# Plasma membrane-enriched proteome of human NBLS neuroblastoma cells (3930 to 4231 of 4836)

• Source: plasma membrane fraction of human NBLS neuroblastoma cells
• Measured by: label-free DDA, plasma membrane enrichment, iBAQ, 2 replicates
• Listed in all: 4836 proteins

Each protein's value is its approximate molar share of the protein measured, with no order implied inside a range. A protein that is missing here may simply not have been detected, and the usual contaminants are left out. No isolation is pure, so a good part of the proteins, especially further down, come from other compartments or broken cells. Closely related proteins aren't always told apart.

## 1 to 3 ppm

| gene | accession | description | known location |
| --- | --- | --- | --- |
| AATF | Q9NY61 | Protein AATF | nucleus and nucleolus |
| ABCF3 | Q9NUQ8 | ATP-binding cassette sub-family F member 3 |  |
| ADAM12 | O43184 | Disintegrin and metalloproteinase domain-containing protein 12 | cell membrane and secreted |
| ADCYAP1R1 | P41586 | Pituitary adenylate cyclase-activating polypeptide type I receptor | cell membrane |
| ADNP | Q9H2P0 | Activity-dependent neuroprotector homeobox protein | nucleus and chromosome |
| AGPAT3 | Q9NRZ7 | 1-acyl-sn-glycerol-3-phosphate acyltransferase gamma | endoplasmic reticulum and nucleus |
| AIFM2 | Q9BRQ8 | Ferroptosis suppressor protein 1 | lipid droplet and cell membrane |
| AMOTL1 | Q8IY63 | Angiomotin-like protein 1 | cell junction and tight junction |
| ANAPC4 | Q9UJX5 | Anaphase-promoting complex subunit 4 | nucleus |
| ANGPTL2 | Q9UKU9 | Angiopoietin-related protein 2 | secreted |
| ANK1 | P16157 | Ankyrin-1 | cytoplasm and cytoskeleton |
| APOBEC3C | Q9NRW3 | DNA dC->dU-editing enzyme APOBEC-3C | nucleus and cytoplasm |
| APPL2 | Q8NEU8 | DCC-interacting protein 13-beta | early endosome membrane and nucleus |
| ARAP1 | Q96P48 | Arf-GAP with Rho-GAP domain, ANK repeat and PH domain-containing protein 1 | cytoplasm and Golgi |
| ARFGEF3 | Q5TH69 | Brefeldin A-inhibited guanine nucleotide-exchange protein 3 | cytoplasm and cytoplasmic vesicle |
| ARHGAP26 | Q9UNA1 | Rho GTPase-activating protein 26 | endosome membrane and cytoplasm |
| ARIH2 | O95376 | E3 ubiquitin-protein ligase ARIH2 | nucleus and cytoplasm |
| ARL13B | Q3SXY8 | ADP-ribosylation factor-like protein 13B | cell projection and cilium membrane |
| ARMC6 | Q6NXE6 | Armadillo repeat-containing protein 6 |  |
| ARRB1 | P49407 | Beta-arrestin-1 | cytoplasm and nucleus |
| ASCC3 | Q8N3C0 | Activating signal cointegrator 1 complex subunit 3 | nucleus and cytoplasm |
| ATF6 | P18850 | Cyclic AMP-dependent transcription factor ATF-6 alpha | endoplasmic reticulum and Golgi |
| ATG7 | O95352 | Ubiquitin-like modifier-activating enzyme ATG7 | cytoplasm and preautophagosomal structure |
| AURKB | Q96GD4 | Aurora kinase B | nucleus and chromosome |
| BCLAF1 | Q9NYF8 | Bcl-2-associated transcription factor 1 | cytoplasm and nucleus |
| BIRC6 | Q9NR09 | Dual E2 ubiquitin-conjugating enzyme/E3 ubiquitin-protein ligase BIRC6 | Golgi and endosome |
| CACNA1B | Q00975 | Voltage-dependent N-type calcium channel subunit alpha-1B | membrane |
| CC2D1A | Q6P1N0 | Coiled-coil and C2 domain-containing protein 1A | cytoplasm and nucleus |
| CDC16 | Q13042 | Cell division cycle protein 16 homolog | cytoplasm and cytoskeleton |
| CDK17 | Q00537 | Cyclin-dependent kinase 17 |  |
| CELF3 | Q5SZQ8 | CUGBP Elav-like family member 3 | nucleus and cytoplasm |
| CEP170 | Q5SW79 | Centrosomal protein of 170 kDa | cytoplasm and cytoskeleton |
| CERS1 | P27544 | Ceramide synthase 1 | endoplasmic reticulum |
| CERT1 | Q9Y5P4 | Ceramide transfer protein | cytoplasm and Golgi |
| CHEK2 | O96017 | Serine/threonine-protein kinase Chk2 | nucleus and pml body |
| CHST12 | Q9NRB3 | Carbohydrate sulfotransferase 12 | Golgi |
| CIP2A | Q8TCG1 | Protein CIP2A | cytoplasm and chromosome |
| CLIP1 | P30622 | CAP-Gly domain-containing linker protein 1 | cytoplasm and cytoskeleton |
| CLPB | Q9H078 | Mitochondrial disaggregase | mitochondrion |
| CLSTN2 | Q9H4D0 | Calsyntenin-2 | postsynaptic cell membrane and endoplasmic reticulum |
| CMTM3 | Q96MX0 | CKLF-like MARVEL transmembrane domain-containing protein 3 | membrane |
| CNGA3 | Q16281 | Cyclic nucleotide-gated channel alpha-3 | cell membrane |
| COG2 | Q14746 | Conserved oligomeric Golgi complex subunit 2 | Golgi |
| COG5 | Q9UP83 | Conserved oligomeric Golgi complex subunit 5 | cytoplasm and cytosol |
| COG6 | Q9Y2V7 | Conserved oligomeric Golgi complex subunit 6 | Golgi |
| COL5A1 | P20908 | Collagen alpha-1(V) chain | secreted and extracellular space |
| COLEC12 | Q5KU26 | Collectin-12 | membrane |
| CPNE4 | Q96A23 | Copine-4 |  |
| CSNK1D | P48730 | Casein kinase I isoform delta | cytoplasm and nucleus |
| CTNND2 | Q9UQB3 | Catenin delta-2 | nucleus and cell junction |
| CTSH | P09668 | Pro-cathepsin H | lysosome |
| CTTNBP2NL | Q9P2B4 | CTTNBP2 N-terminal-like protein | cell projection and lamellipodium |
| DAP3 | P51398 | Small ribosomal subunit protein mS29 | mitochondrion |
| DDI2 | Q5TDH0 | Protein DDI1 homolog 2 | cytoplasm and cytosol |
| DECR1 | Q16698 | 2,4-dienoyl-CoA reductase [(3E)-enoyl-CoA-producing], mitochondrial | mitochondrion |
| DHX30 | Q7L2E3 | ATP-dependent RNA helicase DHX30 | cytoplasm and mitochondrion |
| DHX36 | Q9H2U1 | ATP-dependent DNA/RNA helicase DHX36 | nucleus and cytoplasm |
| DHX37 | Q8IY37 | Probable ATP-dependent RNA helicase DHX37 | nucleus and nucleolus |
| DKK1 | O94907 | Dickkopf-related protein 1 | secreted |
| DLG2 | Q15700 | Disks large homolog 2 | cell membrane and postsynaptic density |
| DMTN | Q08495 | Dematin | cytoplasm and cytosol |
| DNAAF5 | Q86Y56 | Dynein axonemal assembly factor 5 | cytoplasm and dynein axonemal particle |
| DNAJC6 | O75061 | Auxilin | cytoplasmic vesicle and clathrin-coated vesicle |
| DNASE1L1 | P49184 | Deoxyribonuclease-1-like 1 | endoplasmic reticulum |
| DOCK9 | Q9BZ29 | Dedicator of cytokinesis protein 9 | endomembrane system |
| DOLK | Q9UPQ8 | Dolichol kinase | endoplasmic reticulum |
| DPCD | Q9BVM2 | Protein DPCD |  |
| DPH2 | Q9BQC3 | 2-(3-amino-3-carboxypropyl)histidine synthase subunit 2 |  |
| DRP2 | Q13474 | Dystrophin-related protein 2 | postsynaptic density and cell projection |
| ECPAS | Q5VYK3 | Proteasome adapter and scaffold protein ECM29 | endoplasmic reticulum and endosome |
| EHHADH | Q08426 | Peroxisomal bifunctional enzyme | peroxisome |
| ELAC2 | Q9BQ52 | Zinc phosphodiesterase ELAC protein 2 | mitochondrion and nucleus |
| ELAVL4 | P26378 | ELAV-like protein 4 | cytoplasm and perikaryon |
| ELMO2 | Q96JJ3 | Engulfment and cell motility protein 2 | cytoplasm and cytosol |
| EML3 | Q32P44 | Echinoderm microtubule-associated protein-like 3 | cytoplasm and cytoskeleton |
| EOGT | Q5NDL2 | EGF domain-specific O-linked N-acetylglucosamine transferase | endoplasmic reticulum |
| EPB41L4A | Q9HCS5 | Band 4.1-like protein 4A | cytoplasm and cytoskeleton |
| ERAP1 | Q9NZ08 | Endoplasmic reticulum aminopeptidase 1 | endoplasmic reticulum |
| EXOC6 | Q8TAG9 | Exocyst complex component 6 | cytoplasm and perinuclear region |
| FAM120A | Q9NZB2 | Constitutive coactivator of PPAR-gamma-like protein 1 | cytoplasm and cell membrane |
| FAM167A | Q96KS9 | Protein FAM167A |  |
| FAM50A | Q14320 | Protein FAM50A | nucleus |
| FBXW11 | Q9UKB1 | F-box/WD repeat-containing protein 11 | cytoplasm and nucleus |
| FKBP15 | Q5T1M5 | FK506-binding protein 15 | cytoplasm and cell projection |
| FLAD1 | Q8NFF5 | FAD synthase | mitochondrion and cytoplasm |
| FNDC3B | Q53EP0 | Fibronectin type III domain-containing protein 3B | membrane |
| FRMD4A | Q9P2Q2 | FERM domain-containing protein 4A | cytoplasm and cytoskeleton |
| FZD1 | Q9UP38 | Frizzled-1 | cell membrane |
| GALNT10 | Q86SR1 | Polypeptide N-acetylgalactosaminyltransferase 10 | Golgi |
| GALNT11 | Q8NCW6 | Polypeptide N-acetylgalactosaminyltransferase 11 | Golgi |
| GATAD2B | Q8WXI9 | Transcriptional repressor p66-beta | nucleus and chromosome |
| GCC2 | Q8IWJ2 | GRIP and coiled-coil domain-containing protein 2 | cytoplasm and Golgi |
| GGCX | P38435 | Vitamin K-dependent gamma-carboxylase | endoplasmic reticulum |
| GIT2 | Q14161 | ARF GTPase-activating protein GIT2 |  |
| GK/GK3 | P32189 | Glycerol kinase | mitochondrion and nucleus |
| GMEB1 | Q9Y692 | Glucocorticoid modulatory element-binding protein 1 | nucleus and cytoplasm |
| GRAMD1A | Q96CP6 | Protein Aster-A | endoplasmic reticulum and cell membrane |
| GRPEL1 | Q9HAV7 | GrpE protein homolog 1, mitochondrial | mitochondrion |
| GTF3C3 | Q9Y5Q9 | General transcription factor 3C polypeptide 3 | nucleus |
| GTF3C4 | Q9UKN8 | General transcription factor 3C polypeptide 4 | nucleus |
| GTF3C5 | Q9Y5Q8 | General transcription factor 3C polypeptide 5 | nucleus |
| HAUS5 | O94927 | HAUS augmin-like complex subunit 5 | cytoplasm and cytoskeleton |
| HOMER1 | Q86YM7 | Homer protein homolog 1 | cytoplasm and postsynaptic density |
| HOOK3 | Q86VS8 | Protein Hook homolog 3 | cytoplasm and cytoskeleton |
| HPSE | Q9Y251 | Heparanase | lysosome and secreted |
| HS1BP3 | Q53T59 | HCLS1-binding protein 3 |  |
| HSPA14 | Q0VDF9 | Heat shock 70 kDa protein 14 | cytoplasm and cytosol |
| HSPA4L | O95757 | Heat shock 70 kDa protein 4L | cytoplasm and nucleus |
| HTATSF1 | O43719 | 17S U2 SnRNP complex component HTATSF1 | nucleus and chromosome |
| IDI1 | Q13907 | Isopentenyl-diphosphate Delta-isomerase 1 | peroxisome |
| IFNAR1 | P17181 | Interferon alpha/beta receptor 1 | cell membrane and late endosome |
| IGSF9 | Q9P2J2 | Protein turtle homolog A | cell membrane and synapse |
| INPP4A | Q96PE3 | Inositol polyphosphate-4-phosphatase type I A | early endosome membrane and recycling endosome membrane |
| IPO11 | Q9UI26 | Importin-11 | cytoplasm and nucleus |
| IPO8 | O15397 | Importin-8 | cytoplasm and nucleus |
| ITGA5 | P08648 | Integrin alpha-5 | cell membrane and cell junction |
| ITPR3 | Q14573 | Inositol 1,4,5-trisphosphate-gated calcium channel ITPR3 | endoplasmic reticulum and cytoplasmic vesicle |
| KIAA2012 | Q0VF49 | Uncharacterized protein KIAA2012 |  |
| KIF23 | Q02241 | Kinesin-like protein KIF23 | nucleus and cytoplasm |
| KIRREL1 | Q96J84 | Kin of IRRE-like protein 1 | cell membrane |
| KIRREL2 | Q6UWL6 | Kin of IRRE-like protein 2 | cell membrane |
| KLC4 | Q9NSK0 | Kinesin light chain 4 | cytoplasm and cytoskeleton |
| KLHDC7B | Q96G42 | Kelch domain-containing protein 7B |  |
| KNOP1 | Q1ED39 | Lysine-rich nucleolar protein 1 | nucleus and nucleolus |
| LAMA5 | O15230 | Laminin subunit alpha-5 | secreted and extracellular space |
| LARP7 | Q4G0J3 | La-related protein 7 | nucleus and nucleoplasm |
| LEO1 | Q8WVC0 | RNA polymerase-associated protein LEO1 | nucleus |
| LGALS8 | O00214 | Galectin-8 | cytoplasmic vesicle and cytoplasm |
| LMBR1 | Q8WVP7 | Limb region 1 protein homolog | membrane |
| LMTK2 | Q8IWU2 | Serine/threonine-protein kinase LMTK2 | membrane |
| LRCH1 | Q9Y2L9 | Leucine-rich repeat and calponin homology domain-containing protein 1 | cytoplasm |
| LRP5 | O75197 | Low-density lipoprotein receptor-related protein 5 | membrane and endoplasmic reticulum |
| LRP6 | O75581 | Low-density lipoprotein receptor-related protein 6 | cell membrane and endoplasmic reticulum |
| LRRC24 | Q50LG9 | Leucine-rich repeat-containing protein 24 | membrane |
| LRRN2 | O75325 | Leucine-rich repeat neuronal protein 2 | membrane |
| LRWD1 | Q9UFC0 | Leucine-rich repeat and WD repeat-containing protein 1 | nucleus and chromosome |
| LTN1 | O94822 | E3 ubiquitin-protein ligase listerin | cytoplasm and cytosol |
| LZTR1 | Q8N653 | Leucine-zipper-like transcriptional regulator 1 | endomembrane system and recycling endosome |
| LZTS2 | Q9BRK4 | Leucine zipper putative tumor suppressor 2 | cytoplasm and cytoskeleton |
| MACO1 | Q8N5G2 | Macoilin | nucleus and cell projection |
| MAGI3 | Q5TCQ9 | Membrane-associated guanylate kinase, WW and PDZ domain-containing protein 3 | cell membrane and cell junction |
| MAIP1 | Q8WWC4 | m-AAA protease-interacting protein 1, mitochondrial | mitochondrion |
| MANBA | O00462 | Beta-mannosidase | lysosome |
| MANEA | Q5SRI9 | Glycoprotein endo-alpha-1,2-mannosidase | Golgi |
| MAPK7 | Q13164 | Mitogen-activated protein kinase 7 | cytoplasm and nucleus |
| MAPK8IP2 | Q13387 | C-Jun-amino-terminal kinase-interacting protein 2 | cytoplasm |
| MCMBP | Q9BTE3 | Mini-chromosome maintenance complex-binding protein | nucleus |
| ME1 | P48163 | NADP-dependent malic enzyme | cytoplasm |
| METTL9 | Q9H1A3 | Protein-L-histidine N-pros-methyltransferase | endoplasmic reticulum and mitochondrion |
| MFAP1 | P55081 | Microfibrillar-associated protein 1 | nucleus |
| MGAT4C | Q9UBM8 | Alpha-1,3-mannosyl-glycoprotein 4-beta-N-acetylglucosaminyltransferase C | Golgi |
| MNAT1 | P51948 | CDK-activating kinase assembly factor MAT1 | nucleus |
| MRPL46 | Q9H2W6 | Large ribosomal subunit protein mL46 | mitochondrion |
| MRPS26 | Q9BYN8 | Small ribosomal subunit protein mS26 | mitochondrion |
| MSI1 | O43347 | RNA-binding protein Musashi homolog 1 | cytoplasm and nucleus |
| MYD88 | Q99836 | Myeloid differentiation primary response protein MyD88 | cytoplasm and nucleus |
| MYORG | Q6NSJ0 | Myogenesis-regulating glycosidase | nucleus and endoplasmic reticulum |
| NAA50 | Q9GZZ1 | N-alpha-acetyltransferase 50 | cytoplasm and nucleus |
| NAAA | Q02083 | N-acylethanolamine-hydrolyzing acid amidase | lysosome and membrane |
| NAGPA | Q9UK23 | N-acetylglucosamine-1-phosphodiester alpha-N-acetylglucosaminidase | Golgi |
| NCKIPSD | Q9NZQ3 | NCK-interacting protein with SH3 domain | nucleus |
| NEDD4 | P46934 | E3 ubiquitin-protein ligase NEDD4 | cytoplasm and nucleus |
| NELFE | P18615 | Negative elongation factor E | nucleus and chromosome |
| NGLY1 | Q96IV0 | Peptide-N(4)-(N-acetyl-beta-glucosaminyl)asparagine amidase | cytoplasm |
| NISCH | Q9Y2I1 | Nischarin | cell membrane and cytoplasm |
| NLN | Q9BYT8 | Neurolysin, mitochondrial | mitochondrion and cytoplasm |
| NOL6 | Q9H6R4 | Nucleolar protein 6 | nucleus and nucleolus |
| NQO1 | P15559 | NAD(P)H dehydrogenase [quinone] 1 | cytoplasm and cytosol |
| NR2F1 | P10589 | COUP transcription factor 1 | nucleus |
| NUBP2 | Q9Y5Y2 | Cytosolic Fe-S cluster assembly factor NUBP2 | nucleus and cytoplasm |
| NUCKS1 | Q9H1E3 | Nuclear ubiquitous casein and cyclin-dependent kinase substrate 1 | nucleus and chromosome |
| NUP133 | Q8WUM0 | Nuclear pore complex protein Nup133 | nucleus and nuclear pore complex |
| NUP160 | Q12769 | Nuclear pore complex protein Nup160 | nucleus and nuclear pore complex |
| NUP188 | Q5SRE5 | Nucleoporin NUP188 | nucleus and nuclear pore complex |
| NUP88 | Q99567 | Nuclear pore complex protein Nup88 | nucleus and nuclear pore complex |
| OARD1 | Q9Y530 | ADP-ribose glycohydrolase OARD1 | nucleus and nucleoplasm |
| OCRL | Q01968 | Inositol polyphosphate 5-phosphatase OCRL | cytoplasmic vesicle and phagosome membrane |
| OMA1 | Q96E52 | Metalloendopeptidase OMA1, mitochondrial | mitochondrion |
| ORC3 | Q9UBD5 | Origin recognition complex subunit 3 | nucleus and chromosome |
| ORC4 | O43929 | Origin recognition complex subunit 4 | nucleus |
| OSBPL6 | Q9BZF3 | Oxysterol-binding protein-related protein 6 | cytoplasm and cytosol |
| OSBPL9 | Q96SU4 | Oxysterol-binding protein-related protein 9 | late endosome membrane and Golgi |
| P2RX3 | P56373 | P2X purinoceptor 3 | cell membrane |
| PAF1 | Q8N7H5 | RNA polymerase II-associated factor 1 homolog | nucleus |
| PAG1 | Q9NWQ8 | Phosphoprotein associated with glycosphingolipid-enriched microdomains 1 | cell membrane |
| PAK1IP1 | Q9NWT1 | p21-activated protein kinase-interacting protein 1 | nucleus and nucleolus |
| PANK4 | Q9NVE7 | 4'-phosphopantetheine phosphatase | cytoplasm |
| PC | P11498 | Pyruvate carboxylase, mitochondrial | mitochondrion |
| PCDHB6 | Q9Y5E3 | Protocadherin beta-6 | cell membrane |
| PCDHGB2 | Q9Y5G2 | Protocadherin gamma-B2 | cell membrane |
| PCM1 | Q15154 | Pericentriolar material 1 protein | cytoplasm and cytoskeleton |
| PCYT2 | Q99447 | Ethanolamine-phosphate cytidylyltransferase |  |
| PES1 | O00541 | Pescadillo homolog | nucleus and nucleolus |
| PEX2 | P28328 | Peroxisome biogenesis factor 2 | peroxisome |
| PGM3 | O95394 | Phosphoacetylglucosamine mutase |  |
| PI4KA | P42356 | Phosphatidylinositol 4-kinase alpha | cytoplasm and cell membrane |
| PIK3C3 | Q8NEB9 | Phosphatidylinositol 3-kinase catalytic subunit type 3 | midbody and late endosome |
| PIK3R4 | Q99570 | Phosphoinositide 3-kinase regulatory subunit 4 | late endosome and cytoplasmic vesicle |
| PKP2 | Q99959 | Plakophilin-2 | nucleus and cell junction |
| PLPPR3 | Q6T4P5 | Phospholipid phosphatase-related protein type 3 | membrane |
| PLS1 | Q14651 | Plastin-1 | cytoplasm and cell projection |
| PNMA2 | Q9UL42 | Paraneoplastic antigen Ma2 | nucleus and nucleolus |
| POLE | Q07864 | DNA polymerase epsilon catalytic subunit A | nucleus |
| POLR3D | P05423 | DNA-directed RNA polymerase III subunit RPC4 | nucleus |
| PPP1R12A | O14974 | Protein phosphatase 1 regulatory subunit 12A | cytoplasm and cytoskeleton |
| PPP1R12C | Q9BZL4 | Protein phosphatase 1 regulatory subunit 12C | cytoplasm and cytoskeleton |
| PPP4R1 | Q8TF05 | Serine/threonine-protein phosphatase 4 regulatory subunit 1 |  |
| PRAME | P78395 | Melanoma antigen preferentially expressed in tumors | nucleus and chromosome |
| PRMT3 | O60678 | Protein arginine N-methyltransferase 3 | cytoplasm and cytosol |
| PRPF3 | O43395 | U4/U6 small nuclear ribonucleoprotein Prp3 | nucleus |
| PRPF40A | O75400 | Pre-mRNA-processing factor 40 homolog A | nucleus |
| PRR36 | Q9H6K5 | Proline-rich protein 36 |  |
| PSD3 | Q9NYI0 | PH and SEC7 domain-containing protein 3 | cell membrane and cell projection |
| PUM1 | Q14671 | Pumilio homolog 1 | cytoplasm and p-body |
| QSOX1 | O00391 | Sulfhydryl oxidase 1 | Golgi and secreted |
| RAB9B | Q9NP90 | Ras-related protein Rab-9B | cell membrane and cytoplasmic vesicle |
| RANBP6 | O60518 | Ran-binding protein 6 | cytoplasm and nucleus |
| RASA2 | Q15283 | Ras GTPase-activating protein 2 | cytoplasm and perinuclear region |
| RBM28 | Q9NW13 | RNA-binding protein 28 | nucleus and nucleolus |
| RCOR1 | Q9UKL0 | REST corepressor 1 | nucleus |
| RGS17 | Q9UGC6 | Regulator of G-protein signaling 17 | membrane and synapse |
| RNF112 | Q9ULX5 | RING finger protein 112 | membrane and cytoplasm |
| RNF19A | Q9NV58 | E3 ubiquitin-protein ligase RNF19A | membrane and cytoplasm |
| RNF31 | Q96EP0 | E3 ubiquitin-protein ligase RNF31 | cytoplasm |
| RNPEP | Q9H4A4 | Aminopeptidase B | secreted |
| RO60 | P10155 | RNA-binding protein RO60 | cytoplasm |
| ROCK1 | Q13464 | Rho-associated protein kinase 1 | cytoplasm and cytoskeleton |
| RPAP1 | Q9BWH6 | RNA polymerase II-associated protein 1 | nucleus |
| RPS6KA1 | Q15418 | Ribosomal protein S6 kinase alpha-1 | nucleus and cytoplasm |
| SAFB | Q15424 | Scaffold attachment factor B1 | nucleus |
| SAMD1 | Q6SPF0 | Sterile alpha motif domain-containing protein 1 | nucleus and chromosome |
| SAPCD2 | Q86UD0 | Suppressor APC domain-containing protein 2 | cytoplasm and nucleus |
| SCO2 | O43819 | Protein SCO2 homolog, mitochondrial | mitochondrion |
| SDAD1 | Q9NVU7 | Protein SDA1 homolog | nucleus and nucleolus |
| SEC24A | O95486 | Protein transport protein Sec24A | cytoplasmic vesicle and copii-coated vesicle membrane |
| SEMA4D | Q92854 | Semaphorin-4D | cell membrane |
| SEMA6D | Q8NFY4 | Semaphorin-6D | cell membrane and cytoplasm |
| SERPINB6 | P35237 | Serpin B6 | cytoplasm |
| SH2D3C | Q8N5H7 | SH2 domain-containing protein 3C | cytoplasm and cell membrane |
| SH3TC1 | Q8TE82 | SH3 domain and tetratricopeptide repeat-containing protein 1 |  |
| SLC25A25 | Q6KCM7 | Mitochondrial adenyl nucleotide antiporter SLC25A25 | mitochondrion |
| SLX9 | Q9NSI2 | Ribosome biogenesis protein SLX9 homolog | nucleus and nucleolus |
| SMARCAD1 | Q9H4L7 | SWI/SNF-related matrix-associated actin-dependent regulator of chromatin subfamily A containing DEAD/H box 1 | nucleus and chromosome |
| SMARCC2 | Q8TAQ2 | SWI/SNF complex subunit SMARCC2 | nucleus |
| SMG9 | Q9H0W8 | Nonsense-mediated mRNA decay factor SMG9 |  |
| SNAP91 | O60641 | Clathrin coat assembly protein AP180 | cell membrane and membrane |
| SNX25 | Q9H3E2 | Sorting nexin-25 | endosome membrane |
| SPATS2 | Q86XZ4 | Spermatogenesis-associated serine-rich protein 2 | cytoplasm |
| SPC25 | Q9HBM1 | Kinetochore protein Spc25 | nucleus and chromosome |
| SPECC1L | Q69YQ0 | Cytospin-A | cytoplasm and cytoskeleton |
| SPEN | Q96T58 | Msx2-interacting protein | nucleus |
| SRA1 | Q9HD15 | Steroid receptor RNA activator 1 | nucleus and cytoplasm |
| SRPK1 | Q96SB4 | SRSF protein kinase 1 | cytoplasm and nucleus |
| ST3GAL4 | Q11206 | CMP-N-acetylneuraminate-beta-galactosamide-alpha-2,3-sialyltransferase 4 | Golgi and secreted |
| STAT2 | P52630 | Signal transducer and activator of transcription 2 | cytoplasm and nucleus |
| STK4 | Q13043 | Serine/threonine-protein kinase 4 | cytoplasm and nucleus |
| SYNPO2 | Q9UMS6 | Synaptopodin-2 | nucleus and cytoplasm |
| TACC3 | Q9Y6A5 | Transforming acidic coiled-coil-containing protein 3 | cytoplasm and cytoskeleton |
| TAOK3 | Q9H2K8 | Serine/threonine-protein kinase TAO3 | cytoplasm and cell membrane |
| TAPBP | O15533 | Tapasin | endoplasmic reticulum |
| TAPT1 | Q6NXT6 | Transmembrane anterior posterior transformation protein 1 homolog | cytoplasm and cytoskeleton |
| TAX1BP1 | Q86VP1 | Tax1-binding protein 1 | cytoplasm and mitochondrion |
| TBL3 | Q12788 | Transducin beta-like protein 3 | nucleus and nucleolus |
| TBRG4 | Q969Z0 | FAST kinase domain-containing protein 4 | mitochondrion |
| TCEA1 | P23193 | Transcription elongation factor A protein 1 | nucleus |
| TCOF1 | Q13428 | Treacle protein | nucleus and nucleolus |
| TELO2 | Q9Y4R8 | Telomere length regulation protein TEL2 homolog | cytoplasm and membrane |
| TGFB1 | P01137 | Transforming growth factor beta-1 proprotein | secreted and extracellular space |
| THRAP3 | Q9Y2W1 | Thyroid hormone receptor-associated protein 3 | nucleus and nucleoplasm |
| TIAL1 | Q01085 | Nucleolysin TIAR | nucleus and cytoplasm |
| TK1 | P04183 | Thymidine kinase, cytosolic | cytoplasm |
| TMEM62 | Q0P6H9 | Transmembrane protein 62 | membrane |
| TNC | P24821 | Tenascin | secreted and extracellular space |
| TP53BP2 | Q13625 | Apoptosis-stimulating of p53 protein 2 | cytoplasm and perinuclear region |
| TRIM13 | O60858 | E3 ubiquitin-protein ligase TRIM13 | endoplasmic reticulum |
| TRMT11 | Q7Z4G4 | tRNA (guanine(10)-N(2))-methyltransferase TRMT11 | cytoplasm |
| TSC2 | P49815 | Tuberin | lysosome and cytoplasm |
| TTC17 | Q96AE7 | Tetratricopeptide repeat protein 17 | cytoplasm and cell membrane |
| TTC28 | Q96AY4 | Tetratricopeptide repeat protein 28 | cytoplasm and cytoskeleton |
| TTC7B | Q86TV6 | Tetratricopeptide repeat protein 7B | cytoplasm and cytosol |
| TUT4 | Q5TAX3 | Terminal uridylyltransferase 4 | nucleus and cytoplasm |
| TXNDC16 | Q9P2K2 | Thioredoxin domain-containing protein 16 | secreted and endoplasmic reticulum |
| TXNL4A | P83876 | Thioredoxin-like protein 4A | nucleus |
| UBAC1 | Q9BSL1 | Ubiquitin-associated domain-containing protein 1 | cytoplasm |
| UBE2E2 | Q96LR5 | Ubiquitin-conjugating enzyme E2 E2 |  |
| UBXN7 | O94888 | UBX domain-containing protein 7 | nucleus |
| UFD1 | Q92890 | Ubiquitin recognition factor in ER-associated degradation protein 1 | nucleus and cytoplasm |
| UPF1 | Q92900 | Regulator of nonsense transcripts 1 | cytoplasm and p-body |
| USP33 | Q8TEY7 | Ubiquitin carboxyl-terminal hydrolase 33 | cytoplasm and perinuclear region |
| VAT1L | Q9HCJ6 | Synaptic vesicle membrane protein VAT-1 homolog-like |  |
| VPS11 | Q9H270 | Vacuolar protein sorting-associated protein 11 homolog | endosome and late endosome membrane |
| VPS35L | Q7Z3J2 | VPS35 endosomal protein-sorting factor-like | membrane and endosome |
| VRK1 | Q99986 | Serine/threonine-protein kinase VRK1 | nucleus and cytoplasm |
| WASHC5 | Q12768 | WASH complex subunit 5 | cytoplasm and cytosol |
| WDHD1 | O75717 | WD repeat and HMG-box DNA-binding protein 1 | nucleus and nucleoplasm |
| WDR59 | Q6PJI9 | GATOR2 complex protein WDR59 | lysosome |
| WDR6 | Q9NNW5 | tRNA (34-2'-O)-methyltransferase regulator WDR6 | cytoplasm |
| WRNIP1 | Q96S55 | ATPase WRNIP1 | nucleus and cytoplasm |
| YTHDF1 | Q9BYJ9 | YTH domain-containing family protein 1 | cytoplasm and p-body |
| ZDHHC8 | Q9ULC8 | Palmitoyltransferase ZDHHC8 | Golgi and mitochondrion |
| ZNF622 | Q969S3 | Cytoplasmic 60S subunit biogenesis factor ZNF622 | cytoplasm and nucleus |
| ZSCAN12 | O43309 | Zinc finger and SCAN domain-containing protein 12 | nucleus |